PE O-18:0_22:2

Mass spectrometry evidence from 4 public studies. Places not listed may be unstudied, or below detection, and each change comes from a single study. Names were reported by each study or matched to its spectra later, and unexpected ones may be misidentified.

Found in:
- 1771 cells (Canis lupus familiaris) | 1 study
- Abram cells (Canis lupus familiaris) | 1 study
- Angus cells (Canis lupus familiaris) | 1 study
- Bliley cells (Canis lupus familiaris) | 1 study
- C2 cells (Canis lupus familiaris) | 1 study
- CML10C2 cells (Canis lupus familiaris) | 1 study
- CML6M cells (Canis lupus familiaris) | 1 study
- CMT12 cells (Canis lupus familiaris) | 1 study
- CMT27 cells (Canis lupus familiaris) | 1 study
- CTAC cells (Canis lupus familiaris) | 1 study
- Cindy-HSA cells (Canis lupus familiaris) | 1 study
- D17 cells (Canis lupus familiaris) | 1 study
- DH82 cells (Canis lupus familiaris) | 1 study
- Den-HSA cells (Canis lupus familiaris) | 1 study
- Gracie cells (Canis lupus familiaris) | 1 study
- HMPOS cells (Canis lupus familiaris) | 1 study
- Jones cells (Canis lupus familiaris) | 1 study
- McKinley cells (Canis lupus familiaris) | 1 study
- Moresco cells (Canis lupus familiaris) | 1 study
- Nike cells (Canis lupus familiaris) | 1 study
- OS24 cells (Canis lupus familiaris) | 1 study
- OSA8 cells (Canis lupus familiaris) | 1 study
- PARKS cells (Canis lupus familiaris) | 1 study
- SB cells (Canis lupus familiaris) | 1 study
- STSA-1 cells (Canis lupus familiaris) | 1 study
- Tyler1 cells (Canis lupus familiaris) | 1 study
- Tyler2 cells (Canis lupus familiaris) | 1 study
- Yamane cells (Canis lupus familiaris) | 1 study
- MCF-7 cells (Homo sapiens) | 1 study
- A549 cells (Homo sapiens) | 1 study
- bone marrow-derived macrophages (Mus musculus) | 1 study

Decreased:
- TLR7 ligand (48 h) vs untreated — bone marrow-derived macrophages from C57BL/6J mice — quantified only in WT untreated (n=4)
- TLR9 ligand (48 h) vs untreated — bone marrow-derived macrophages from C57BL/6J mice — quantified only in WT untreated (n=4)